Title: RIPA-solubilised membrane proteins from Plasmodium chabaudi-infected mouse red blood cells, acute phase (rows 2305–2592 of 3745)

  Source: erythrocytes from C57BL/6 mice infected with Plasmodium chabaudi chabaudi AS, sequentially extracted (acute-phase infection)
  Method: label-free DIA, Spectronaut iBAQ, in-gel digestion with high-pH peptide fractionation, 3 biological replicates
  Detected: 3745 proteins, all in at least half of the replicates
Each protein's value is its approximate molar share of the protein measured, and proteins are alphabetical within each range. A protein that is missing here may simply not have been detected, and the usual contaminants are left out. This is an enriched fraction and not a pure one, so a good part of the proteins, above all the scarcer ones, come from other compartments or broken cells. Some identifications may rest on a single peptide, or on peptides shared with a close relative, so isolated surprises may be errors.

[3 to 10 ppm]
Alanine--tRNA ligase, mitochondrial (Aars2) from Mus musculus: annotated in: mitochondrion; ABC-type oligopeptide transporter ABCB9 (Abcb9) from Mus musculus: annotated in: lysosome; Peroxisomal acyl-coenzyme A oxidase 1 (Acox1) from Mus musculus: annotated in: peroxisome; Lysosomal acid phosphatase (Acp2) from Mus musculus: annotated in: lysosome; Alpha-actinin-4 (Actn4) from Mus musculus: annotated in: nucleus and cytoplasm; Protein argonaute-2 (Ago2) from Mus musculus: annotated in: cytoplasm and p-body; Aminoacyl tRNA synthase complex-interacting multifunctional protein 2 (Aimp2) from Mus musculus: annotated in: cytoplasm and cytosol; A-kinase anchor protein 1, mitochondrial (Akap1) from Mus musculus: annotated in: mitochondrion and endoplasmic reticulum; Dol-P-Man:Man(5)GlcNAc(2)-PP-Dol alpha-1,3-mannosyltransferase (Alg3) from Mus musculus: annotated in: endoplasmic reticulum; Alpha-1,2-mannosyltransferase ALG9 (Alg9) from Mus musculus: annotated in: endoplasmic reticulum; Nuclear protein AMMECR1 (Ammecr1) from Mus musculus: annotated in: nucleus; AMP deaminase 3 (Ampd3) from Mus musculus; Annexin A6 (Anxa6) from Mus musculus: annotated in: cytoplasm and melanosome; Apoptosis-resistant E3 ubiquitin protein ligase 1 (Arel1) from Mus musculus; Autophagy-related protein 9A (Atg9a) from Mus musculus: annotated in: preautophagosomal structure membrane and cytoplasmic vesicle; Polyamine-transporting ATPase 13A2 (Atp13a2) from Mus musculus: annotated in: lysosome and late endosome membrane.
Beta-1,3-galactosyltransferase 6 (B3galt6) from Mus musculus: annotated in: Golgi; Bcl2-associated agonist of cell death (Bad) from Mus musculus: annotated in: mitochondrion and cytoplasm; Bcl-2-like protein 11 (Bcl2l11) from Mus musculus: annotated in: membrane and mitochondrion; Bridge-like lipid transfer protein family member 2 (Bltp2) from Mus musculus: annotated in: cell membrane and endoplasmic reticulum; Glycoprotein-N-acetylgalactosamine 3-beta-galactosyltransferase 1 (C1galt1) from Mus musculus: annotated in: membrane; Complement C3 (C3) from Mus musculus: annotated in: secreted and cell surface; Cullin-associated NEDD8-dissociated protein 1 (Cand1) from Mus musculus: annotated in: cytoplasm and nucleus; Adenylyl cyclase-associated protein 1 (Cap1) from Mus musculus: annotated in: cell membrane; Calpain-2 catalytic subunit (Capn2) from Mus musculus: annotated in: cytoplasm and cell membrane; Caprin-1 (Caprin1) from Mus musculus: annotated in: cytoplasm and cytoplasmic ribonucleoprotein granule; Calpastatin (Cast) from Mus musculus; CMRF35-like molecule 8 (Cd300a) from Mus musculus: annotated in: cell membrane; Leukocyte antigen CD37 (Cd37) from Mus musculus: annotated in: cell membrane; Hsp90 co-chaperone Cdc37 (Cdc37) from Mus musculus: annotated in: cytoplasm; Cytosolic iron-sulfur assembly component 2A (Ciao2a) from Mus musculus: annotated in: cytoplasm; UMP-CMP kinase (Cmpk1) from Mus musculus: annotated in: nucleus and cytoplasm.
CKLF-like MARVEL transmembrane domain-containing protein 7 (Cmtm7) from Mus musculus: annotated in: membrane; Metal transporter CNNM3 (Cnnm3) from Mus musculus: annotated in: cell membrane; Protein canopy homolog 4 (Cnpy4) from Mus musculus: annotated in: secreted; Coatomer subunit gamma-1 (Copg1) from Mus musculus: annotated in: cytoplasm and cytosol; Coatomer subunit gamma-2 (Copg2) from Mus musculus: annotated in: cytoplasm and cytosol; Atypical kinase COQ8B, mitochondrial (Coq8b) from Mus musculus: annotated in: mitochondrion and cytoplasm; Coronin-1B (Coro1b) from Mus musculus: annotated in: cytoplasm and cytoskeleton; Capping protein-inhibiting regulator of actin dynamics (Cracd) from Mus musculus: annotated in: cytoplasm and cytosol; CTP synthase 1 (Ctps1) from Mus musculus: annotated in: cytoplasm and cytosol; Cysteinyl leukotriene receptor 2 (Cysltr2) from Mus musculus: annotated in: cell membrane; DNA damage-binding protein 1 (Ddb1) from Mus musculus: annotated in: cytoplasm and nucleus; Sphingolipid delta(4)-desaturase DES1 (Degs1) from Mus musculus: annotated in: mitochondrion and endoplasmic reticulum; DnaJ homolog subfamily A member 1 (Dnaja1) from Mus musculus: annotated in: membrane and cytoplasm; DnaJ homolog subfamily C member 25 (Dnajc25) from Mus musculus: annotated in: membrane; Dynamin-1-like protein (Dnm1l) from Mus musculus: annotated in: cytoplasm and cytosol; Elongation factor 1-beta (Eef1b) from Mus musculus.
Eukaryotic translation initiation factor 2-alpha kinase 1 (Eif2ak1) from Mus musculus: annotated in: cytoplasm; Eukaryotic translation initiation factor 3 subunit A (Eif3a) from Mus musculus: annotated in: cytoplasm and cytoskeleton; Eukaryotic translation initiation factor 3 subunit B (Eif3b) from Mus musculus: annotated in: cytoplasm and stress granule; Eukaryotic translation initiation factor 3 subunit I (Eif3i) from Mus musculus: annotated in: cytoplasm; Eukaryotic translation initiation factor 5 (Eif5) from Mus musculus: annotated in: cytoplasm; Eukaryotic translation initiation factor 5B (Eif5b) from Mus musculus: annotated in: cytoplasm; Zinc phosphodiesterase ELAC protein 2 (Elac2) from Mus musculus: annotated in: mitochondrion and nucleus; ER membrane protein complex subunit 6 (Emc6) from Mus musculus: annotated in: endoplasmic reticulum; Acyl-CoA (8-3)-desaturase (Fads1) from Mus musculus: annotated in: endoplasmic reticulum and mitochondrion; Protein FAM234A (Fam234a) from Mus musculus: annotated in: membrane; Protein FAM98A (Fam98a) from Mus musculus; Phenylalanine--tRNA ligase, mitochondrial (Fars2) from Mus musculus: annotated in: mitochondrion; Phenylalanine--tRNA ligase beta subunit (Farsb) from Mus musculus: annotated in: cytoplasm; Tyrosine-protein kinase Fgr (Fgr) from Mus musculus: annotated in: cell membrane and cell projection; FH1/FH2 domain-containing protein 1 (Fhod1) from Mus musculus: annotated in: cytoplasm and cytosol; Fructosamine-3-kinase (Fn3k) from Mus musculus.
FUN14 domain-containing protein 1 (Fundc1) from Mus musculus: annotated in: mitochondrion; FYN-binding protein 1 (Fyb1) from Mus musculus: annotated in: cytoplasm and nucleus; GRB2-associated-binding protein 1 (Gab1) from Mus musculus; GTPase-activating protein and VPS9 domain-containing protein 1 (Gapvd1) from Mus musculus: annotated in: membrane and endosome; GTPase IMAP family member 5 (Gimap5/Gimap3) from Mus musculus: annotated in: lysosome and endosome; Aspartate aminotransferase, cytoplasmic (Got1) from Mus musculus: annotated in: cytoplasm; Glycerol-3-phosphate acyltransferase 1, mitochondrial (Gpam) from Mus musculus: annotated in: mitochondrion; Golgi pH regulator (Gpr89) from Mus musculus: annotated in: Golgi; Hepatocyte growth factor-regulated tyrosine kinase substrate (Hgs) from Mus musculus: annotated in: cytoplasm and early endosome membrane; Heparan sulfate 2-O-sulfotransferase 1 (Hs2st1) from Mus musculus: annotated in: Golgi; Heat shock 70 kDa protein 4 (Hspa4) from Mus musculus: annotated in: cytoplasm; Antiviral innate immune response effector IFIT1 (Ifit1) from Mus musculus: annotated in: cytoplasm; Mitochondrial inner membrane protease subunit 2 (Immp2l) from Mus musculus: annotated in: mitochondrion; IQ motif and SEC7 domain-containing protein 1 (Iqsec1) from Mus musculus: annotated in: cytoplasm and nucleus; T-cell immunomodulatory protein (Itfg1) from Mus musculus: annotated in: secreted and membrane; Junction plakoglobin (Jup) from Mus musculus: annotated in: cell junction and adherens junction.
3-ketodihydrosphingosine reductase (Kdsr) from Mus musculus: annotated in: endoplasmic reticulum; Kinectin (Ktn1) from Mus musculus: annotated in: endoplasmic reticulum; La-related protein 1 (Larp1) from Mus musculus: annotated in: cytoplasm and cytoplasmic granule; Lipid droplet-associated hydrolase (Ldah) from Mus musculus: annotated in: lipid droplet and endoplasmic reticulum; Lamin-B1 (Lmnb1) from Mus musculus: annotated in: nucleus; Lanosterol synthase (Lss) from Mus musculus: annotated in: endoplasmic reticulum; ADP-ribose glycohydrolase MACROD1 (Macrod1) from Mus musculus: annotated in: nucleus; Mannosyl-oligosaccharide 1,2-alpha-mannosidase IA (Man1a1) from Mus musculus: annotated in: Golgi; Endoplasmic reticulum mannosyl-oligosaccharide 1,2-alpha-mannosidase (Man1b1) from Mus musculus: annotated in: endoplasmic reticulum; Microtubule-associated protein RP/EB family member 1 (Mapre1) from Mus musculus: annotated in: cytoplasm and cytoskeleton; Acyl-coenzyme A thioesterase MBLAC2 (Mblac2) from Mus musculus: annotated in: endoplasmic reticulum and cell membrane; Mucolipin-1 (Mcoln1) from Mus musculus: annotated in: late endosome membrane and lysosome; Methionine aminopeptidase 1D, mitochondrial (Metap1d) from Mus musculus: annotated in: mitochondrion; Lysosomal dipeptide transporter MFSD1 (Mfsd1) from Mus musculus: annotated in: lysosome; Mitoguardin 2 (Miga2) from Mus musculus: annotated in: mitochondrion; Matrix metalloproteinase-19 (Mmp19) from Mus musculus: annotated in: cell membrane and secreted.
Motile sperm domain-containing protein 3 (Mospd3) from Mus musculus: annotated in: membrane; Myeloperoxidase (Mpo) from Mus musculus: annotated in: lysosome; Large ribosomal subunit protein bL35m (Mrpl35) from Mus musculus: annotated in: mitochondrion; Moesin (Msn) from Mus musculus: annotated in: cell membrane and cytoplasm; Murinoglobulin-1 (Mug1) from Mus musculus: annotated in: secreted; Unconventional myosin-XVIIIa (Myo18a) from Mus musculus: annotated in: Golgi and cytoplasm; N-alpha-acetyltransferase 40 (Naa40) from Mus musculus: annotated in: cytoplasm and nucleus; Nucleosome assembly protein 1-like 1 (Nap1l1) from Mus musculus: annotated in: nucleus and cytoplasm; Nucleosome assembly protein 1-like 4 (Nap1l4) from Mus musculus: annotated in: nucleus and cytoplasm; Nucleoporin NDC1 (Ndc1) from Mus musculus: annotated in: nucleus and nuclear pore complex; E3 ubiquitin-protein ligase NEDD4 (Nedd4) from Mus musculus: annotated in: cytoplasm and nucleus; Deaminated glutathione amidase (Nit1) from Mus musculus: annotated in: mitochondrion and cytoplasm; Neurolysin, mitochondrial (Nln) from Mus musculus: annotated in: mitochondrion and cytoplasm; Nuclear protein localization protein 4 homolog (Nploc4) from Mus musculus: annotated in: cytoplasm and cytosol; 5-cytosine rRNA methyltransferase NSUN4 (Nsun4) from Mus musculus: annotated in: mitochondrion; 5'-nucleotidase domain-containing protein 3 (Nt5dc3) from Mus musculus.
Iron-sulfur cluster transfer protein NUBPL (Nubpl) from Mus musculus: annotated in: mitochondrion; Mitochondrial coenzyme A diphosphatase NUDT8 (Nudt8) from Mus musculus: annotated in: mitochondrion; ADP-ribose pyrophosphatase, mitochondrial (Nudt9) from Mus musculus: annotated in: mitochondrion; Inositol polyphosphate 5-phosphatase OCRL (Ocrl) from Mus musculus: annotated in: cytoplasmic vesicle and phagosome membrane; 2-oxoglutarate and iron-dependent oxygenase domain-containing protein 3 (Ogfod3) from Mus musculus: annotated in: membrane; UDP-N-acetylglucosamine--peptide N-acetylglucosaminyltransferase 110 kDa subunit (Ogt) from Mus musculus: annotated in: cytoplasm and nucleus; Oxysterol-binding protein 1 (Osbp) from Mus musculus: annotated in: cytoplasm and cytosol; Phosphoprotein associated with glycosphingolipid-enriched microdomains 1 (Pag1) from Mus musculus: annotated in: cell membrane; Protein mono-ADP-ribosyltransferase PARP16 (Parp16) from Mus musculus: annotated in: endoplasmic reticulum; Poly(rC)-binding protein 2 (Pcbp2) from Mus musculus: annotated in: nucleus and cytoplasm; fam-c protein (PCHAS_0100700) from Plasmodium chabaudi; SWI/SNF-related matrix-associated actin-dependent regulator of chromatin, putative (PCHAS_0110300) from Plasmodium chabaudi; mitochondrial import inner membrane translocase subunit TIM50, putative (PCHAS_0209400) from Plasmodium chabaudi; fam-a protein (PCHAS_0213700) from Plasmodium chabaudi; Sel1 repeat-containing protein, putative (PCHAS_0304100) from Plasmodium chabaudi; conserved Plasmodium protein, unknown function (PCHAS_0313700) from Plasmodium chabaudi.
conserved Plasmodium protein, unknown function (PCHAS_0314400) from Plasmodium chabaudi; patatin-like phospholipase, putative (PCHAS_0317400) from Plasmodium chabaudi; Plasmodium exported protein, unknown function (PCHAS_0318200) from Plasmodium chabaudi; HSP20-like chaperone, putative (PCHAS_0412600) from Plasmodium chabaudi; nucleoporin NUP221, putative (PCHAS_0417200) from Plasmodium chabaudi; copper-transporting ATPase, putative (PCHAS_0417400) from Plasmodium chabaudi; erythrocyte membrane associated protein 1, putative (PCHAS_0500900) from Plasmodium chabaudi; DNA polymerase delta catalytic subunit, putative (PCHAS_0501400) from Plasmodium chabaudi; ribosome biogenesis protein RPF2, putative (PCHAS_0512600) from Plasmodium chabaudi; pre-mRNA-splicing helicase BRR2, putative (PCHAS_0523100) from Plasmodium chabaudi; PIR protein (PCHAS_0600600) from Plasmodium chabaudi; fam-a protein (PCHAS_0601800) from Plasmodium chabaudi; glutathione peroxidase-like thioredoxin peroxidase, putative (PCHAS_0612200) from Plasmodium chabaudi; eukaryotic translation initiation factor eIF2A, putative (PCHAS_0612500) from Plasmodium chabaudi; conserved Plasmodium protein, unknown function (PCHAS_0614000) from Plasmodium chabaudi; DNA polymerase alpha catalytic subunit A, putative (PCHAS_0614900) from Plasmodium chabaudi.
thioredoxin-like protein (PCHAS_0617300) from Plasmodium chabaudi; SUMO-activating enzyme subunit 1, putative (PCHAS_0705700) from Plasmodium chabaudi; DNA-directed RNA polymerases I and III subunit RPAC1, putative (PCHAS_0706900) from Plasmodium chabaudi; SAP domain-containing protein, putative (PCHAS_0813800) from Plasmodium chabaudi; type II NADH:ubiquinone oxidoreductase, putative (PCHAS_0816300) from Plasmodium chabaudi; ubiquitin fusion degradation protein 1, putative (PCHAS_0817800) from Plasmodium chabaudi; cytoadherence linked asexual protein 9, putative (PCHAS_0836600) from Plasmodium chabaudi; fam-b protein (PCHAS_0837000) from Plasmodium chabaudi; fam-a protein (PCHAS_0900500) from Plasmodium chabaudi; chromatin remodeling protein, putative (PCHAS_0901600) from Plasmodium chabaudi; polyadenylate-binding protein-interacting protein 1, putative (PCHAS_0904700) from Plasmodium chabaudi; tetratricopeptide repeat protein, putative (PCHAS_0906200) from Plasmodium chabaudi; GTPase-activating protein, putative (PCHAS_0910900) from Plasmodium chabaudi; conserved protein, unknown function (PCHAS_0917100) from Plasmodium chabaudi; GPI transamidase component GPI16, putative (PCHAS_0918100) from Plasmodium chabaudi; conserved Plasmodium protein, unknown function (PCHAS_0918300) from Plasmodium chabaudi.
ethanolamine kinase, putative (PCHAS_0920700) from Plasmodium chabaudi; fam-d protein (PCHAS_0926000) from Plasmodium chabaudi; fam-d protein (PCHAS_0926700) from Plasmodium chabaudi; conserved Plasmodium protein, unknown function (PCHAS_1001400) from Plasmodium chabaudi; TMEM33 domain-containing protein, putative (PCHAS_1004200) from Plasmodium chabaudi; methionine aminopeptidase 2, putative (PCHAS_1011100) from Plasmodium chabaudi; signal peptidase complex subunit SPC1, putative (PCHAS_1012100) from Plasmodium chabaudi; histone-binding protein RBBP7, putative (PCHAS_1012400) from Plasmodium chabaudi; protein arginine N-methyltransferase 1, putative (PCHAS_1019200) from Plasmodium chabaudi; conserved Plasmodium protein, unknown function (PCHAS_1021500) from Plasmodium chabaudi; conserved Plasmodium protein, unknown function (PCHAS_1022900) from Plasmodium chabaudi; glycine--tRNA ligase, putative (PCHAS_1023600) from Plasmodium chabaudi; conserved Plasmodium protein, unknown function (PCHAS_1032200) from Plasmodium chabaudi; conserved protein, unknown function (PCHAS_1107100) from Plasmodium chabaudi; single-stranded DNA-binding protein, putative (PCHAS_1108100) from Plasmodium chabaudi; glutathione synthetase, putative (PCHAS_1111400) from Plasmodium chabaudi.
nuclear polyadenylated RNA-binding protein NAB2, putative (PCHAS_1121500) from Plasmodium chabaudi; alanine--tRNA ligase, putative (PCHAS_1143100) from Plasmodium chabaudi; Plasmodium exported protein, unknown function (PCHAS_1201300) from Plasmodium chabaudi; conserved Plasmodium protein, unknown function (PCHAS_1205600) from Plasmodium chabaudi; cg1 protein, putative (PCHAS_1220300) from Plasmodium chabaudi; conserved protein, unknown function (PCHAS_1221400) from Plasmodium chabaudi; conserved Plasmodium protein, unknown function (PCHAS_1244300) from Plasmodium chabaudi; phosphoenolpyruvate/phosphate translocator, putative (PCHAS_1245000) from Plasmodium chabaudi; fam-a protein (PCHAS_1302300) from Plasmodium chabaudi; bromodomain protein 4, putative (PCHAS_1303800) from Plasmodium chabaudi; HSP90 co-chaperone p23, putative (PCHAS_1320700) from Plasmodium chabaudi; MORC family protein, putative (PCHAS_1336000) from Plasmodium chabaudi; ribose-phosphate pyrophosphokinase, putative (PCHAS_1347600) from Plasmodium chabaudi; isoleucine--tRNA ligase, putative (PCHAS_1352300) from Plasmodium chabaudi; MSP7-like protein (PCHAS_1353800) from Plasmodium chabaudi; conserved Plasmodium protein, unknown function (PCHAS_1355900) from Plasmodium chabaudi.
conserved Plasmodium protein, unknown function (PCHAS_1366000) from Plasmodium chabaudi; fam-b protein (PCHAS_1370400) from Plasmodium chabaudi; pinin/SDK/MemA domain-containing protein, putative (PCHAS_1415000) from Plasmodium chabaudi; conserved Plasmodium protein, unknown function (PCHAS_1419300) from Plasmodium chabaudi; GPCR-like receptor SR25, putative (PCHAS_1421800) from Plasmodium chabaudi; conserved Plasmodium protein, unknown function (PCHAS_1422600) from Plasmodium chabaudi; GTP-binding translation elongation factor, putative (PCHAS_1423700) from Plasmodium chabaudi; drug/metabolite transporter DMT1, putative (PCHAS_1423900) from Plasmodium chabaudi; conserved protein, unknown function (PCHAS_1427700) from Plasmodium chabaudi; mediator of RNA polymerase II transcription subunit 18, putative (PCHAS_1430900) from Plasmodium chabaudi; proline--tRNA ligase, putative (PCHAS_1431500) from Plasmodium chabaudi; conserved Plasmodium protein, unknown function (PCHAS_1433100) from Plasmodium chabaudi; asparagine-rich protein, putative (PCHAS_1448700) from Plasmodium chabaudi; splicing factor 3B subunit 3, putative (PCHAS_1451700) from Plasmodium chabaudi; N-alpha-acetyltransferase 15, NatA auxiliary subunit, putative (PCHAS_1459700) from Plasmodium chabaudi; ADP-ribosylation factor GTPase-activating protein 1, putative (PCHAS_1460100) from Plasmodium chabaudi.
Pyruvate dehydrogenase phosphatase regulatory subunit, mitochondrial (Pdpr) from Mus musculus: annotated in: mitochondrion; Peroxisomal trans-2-enoyl-CoA reductase (Pecr) from Mus musculus: annotated in: peroxisome; Glucose 1,6-bisphosphate synthase (Pgm2l1) from Mus musculus: annotated in: cytoplasm and cytosol; Glycerol-3-phosphate phosphatase (Pgp) from Mus musculus; GPI alpha-1,4-mannosyltransferase I, stabilizing subunit (Pigx) from Mus musculus: annotated in: endoplasmic reticulum; Phosphatidylinositol 5-phosphate 4-kinase type-2 alpha (Pip4k2a) from Mus musculus: annotated in: cell membrane and nucleus; 5'-3' exonuclease PLD3 (Pld3) from Mus musculus: annotated in: endoplasmic reticulum and lysosome; Plexin-B2 (Plxnb2) from Mus musculus: annotated in: cell membrane; Patatin-like phospholipase domain-containing protein 7 (Pnpla7) from Mus musculus: annotated in: endoplasmic reticulum and lipid droplet; Ribose-phosphate pyrophosphokinase 1 (Prps1) from Mus musculus; Presenilin-2 (Psen2) from Mus musculus: annotated in: endoplasmic reticulum and Golgi; Proteasome subunit beta type-3 (Psmb3) from Mus musculus: annotated in: cytoplasm and nucleus; Proteasome subunit beta type-5 (Psmb5) from Mus musculus: annotated in: cytoplasm and nucleus; 26S proteasome regulatory subunit 7 (Psmc2) from Mus musculus: annotated in: cytoplasm; 26S proteasome regulatory subunit 6A (Psmc3) from Mus musculus: annotated in: cytoplasm and nucleus; 26S proteasome regulatory subunit 8 (Psmc5) from Mus musculus: annotated in: cytoplasm and nucleus.
26S proteasome non-ATPase regulatory subunit 11 (Psmd11) from Mus musculus; Proteasome activator complex subunit 2 (Psme2) from Mus musculus; Polypyrimidine tract-binding protein 3 (Ptbp3) from Mus musculus; Pyrroline-5-carboxylate reductase 1, mitochondrial (Pycr1) from Mus musculus: annotated in: mitochondrion; Glycogen phosphorylase, brain form (Pygb) from Mus musculus; Glutamine--tRNA ligase (Qars1) from Mus musculus: annotated in: cytoplasm and cytosol; Glutaminyl-peptide cyclotransferase-like protein (Qpctl) from Mus musculus: annotated in: Golgi; Ras-related protein Rab-3A (Rab3a) from Mus musculus: annotated in: cytoplasm and cytosol; Prenylated Rab acceptor protein 1 (Rabac1) from Mus musculus: annotated in: cell membrane and cytoplasm; Ran GTPase-activating protein 1 (Rangap1) from Mus musculus: annotated in: cytoplasm and nucleus; Required for meiotic nuclear division protein 1 homolog (Rmnd1) from Mus musculus: annotated in: mitochondrion; E3 ubiquitin ligase Rnf121 (Rnf121) from Mus musculus: annotated in: endoplasmic reticulum; Ribose-5-phosphate isomerase (Rpia) from Mus musculus; Small COPII coat GTPase SAR1B (Sar1b) from Mus musculus: annotated in: endoplasmic reticulum and Golgi; Saccharopine dehydrogenase-like oxidoreductase (Sccpdh) from Mus musculus; Succinate dehydrogenase [ubiquinone] cytochrome b small subunit, mitochondrial (Sdhd) from Mus musculus: annotated in: mitochondrion.
Selenoprotein S (Selenos) from Mus musculus: annotated in: endoplasmic reticulum and cytoplasm; Semaphorin-4D (Sema4d) from Mus musculus: annotated in: cell membrane; Septin-2 (Septin2) from Mus musculus: annotated in: cytoplasm and cytoskeleton; Septin-9 (Septin9) from Mus musculus: annotated in: cytoplasm and cytoskeleton; Serine protease inhibitor A3K (Serpina3k) from Mus musculus: annotated in: secreted; Leukocyte elastase inhibitor A (Serpinb1a) from Mus musculus: annotated in: secreted and cytoplasm; SID1 transmembrane family member 2 (Sidt2) from Mus musculus: annotated in: lysosome and cell membrane; Reduced folate transporter (Slc19a1) from Mus musculus: annotated in: cell membrane and apical cell membrane; Neutral amino acid transporter A (Slc1a4) from Mus musculus: annotated in: membrane and melanosome; Sodium/potassium/calcium exchanger 5 (Slc24a5) from Mus musculus: annotated in: Golgi and melanosome; Mitochondrial ornithine transporter 1 (Slc25a15) from Mus musculus: annotated in: mitochondrion; Mitochondrial glycine transporter (Slc25a38) from Mus musculus: annotated in: mitochondrion; Solute carrier family 25 member 44 (Slc25a44) from Mus musculus: annotated in: mitochondrion; Calcium/manganese antiporter SLC30A10 (Slc30a10) from Mus musculus: annotated in: cell membrane and Golgi; Solute carrier family 41 member 3 (Slc41a3) from Mus musculus: annotated in: mitochondrion; Sorting nexin-1 (Snx1) from Mus musculus: annotated in: endosome membrane and Golgi.
Sterol O-acyltransferase 2 (Soat2) from Mus musculus: annotated in: endoplasmic reticulum; Maspardin (Spg21) from Mus musculus: annotated in: cytoplasm; Signal recognition particle subunit SRP68 (Srp68) from Mus musculus: annotated in: cytoplasm and nucleus; Suppressor of tumorigenicity 7 protein (St7) from Mus musculus: annotated in: membrane; Signal transducing adapter molecule 1 (Stam) from Mus musculus: annotated in: cytoplasm and early endosome membrane; E3 ubiquitin-protein ligase synoviolin (Syvn1) from Mus musculus: annotated in: endoplasmic reticulum; Tapasin-related protein (Tapbpl) from Mus musculus: annotated in: cell membrane and endoplasmic reticulum; TBC1 domain family member 20 (Tbc1d20) from Mus musculus: annotated in: membrane; Transcription elongation factor A protein 1 (Tcea1) from Mus musculus: annotated in: nucleus; Testis-expressed protein 2 (Tex2) from Mus musculus: annotated in: endoplasmic reticulum and nucleus; TLC domain-containing protein 4 (Tlcd4) from Mus musculus: annotated in: membrane; Transmembrane protein 104 (Tmem104) from Mus musculus: annotated in: membrane; Transmembrane protein 120B (Tmem120b) from Mus musculus: annotated in: nucleus; Protein O-mannosyl-transferase TMEM260 (Tmem260) from Mus musculus: annotated in: endoplasmic reticulum; Transmembrane protein 69 (Tmem69) from Mus musculus: annotated in: membrane; Tumor necrosis factor receptor superfamily member 21 (Tnfrsf21) from Mus musculus: annotated in: cell membrane.
Torsin-1A (Tor1a) from Mus musculus: annotated in: endoplasmic reticulum and nucleus; Tumor protein D54 (Tpd52l2) from Mus musculus; Trafficking protein particle complex subunit 3 (Trappc3) from Mus musculus: annotated in: Golgi and endoplasmic reticulum; Trem-like transcript 2 protein (Treml2) from Mus musculus: annotated in: cell membrane; Tripartite motif-containing protein 59 (Trim59) from Mus musculus: annotated in: endoplasmic reticulum; Mitochondrial tRNA-specific 2-thiouridylase 1 (Trmu) from Mus musculus: annotated in: mitochondrion; Tubulin beta-6 chain (Tubb6) from Mus musculus: annotated in: cytoplasm and cytoskeleton; Ubiquitin conjugation factor E4 A (Ube4a) from Mus musculus: annotated in: cytoplasm; Ubiquinol-cytochrome c reductase complex assembly factor 2 (Uqcc2) from Mus musculus: annotated in: mitochondrion; Ubiquitin carboxyl-terminal hydrolase 33 (Usp33) from Mus musculus: annotated in: cytoplasm and perinuclear region; Vesicle-associated membrane protein 2 (Vamp2) from Mus musculus: annotated in: cytoplasmic vesicle and secretory vesicle; Valine--tRNA ligase, mitochondrial (Vars2) from Mus musculus: annotated in: mitochondrion; WD repeat domain phosphoinositide-interacting protein 2 (Wipi2) from Mus musculus: annotated in: preautophagosomal structure membrane; Xaa-Pro aminopeptidase 1 (Xpnpep1) from Mus musculus: annotated in: cytoplasm and cytosol; Protein YIPF3 (Yipf3) from Mus musculus: annotated in: cell membrane and Golgi; Protein zyg-11 homolog A (Zyg11a) from Mus musculus.